**VAMP721, Vesicle-associated membrane protein 721, Arabidopsis thaliana [Q9ZTW3]**

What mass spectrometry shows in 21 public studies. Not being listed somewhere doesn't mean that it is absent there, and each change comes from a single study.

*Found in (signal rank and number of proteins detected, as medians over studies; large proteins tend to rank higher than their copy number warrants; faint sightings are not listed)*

  root  rank 800 of 6600 (3 studies, 680 to 1000)
  seed  rank 1100 of 7800 (1 study)
  seedling (Arabidopsis thaliana with Actinacidiphila bryophytorum)  rank 740 of 2400 (1 study)
  seedling (Arabidopsis thaliana with Actinacidiphila cocklensis)  rank 780 of 2400 (1 study)
  shoot  rank 1400 of 4100 (4 studies, 940 to 1400)
  leaf  rank 1300 of 3200 (2 studies, 1100 to 1500)
  seedling  rank 1800 of 3800 (9 studies, middle half 1200 to 2100)
  whole plant  rank 2400 of 4900 (3 studies, 730 to 6900)

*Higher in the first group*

  seedlings of Arabidopsis thaliana Col-0; 150 mM NaCl for 2 days vs untreated, in Col-0: 2.2x (n=3)
  Arabidopsis thaliana plants; nitrogen starvation vs control with nitrogen, in atg7 knockout: 3.2x (n=4)
  Arabidopsis thaliana plants; nitrogen starvation vs control with nitrogen, in atg8 nine-gene mutant: 2.1x (n=4)

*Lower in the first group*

  Arabidopsis thaliana plants; carbon starvation vs control with carbon, in atg8 nine-gene mutant: 4.3x (n=4)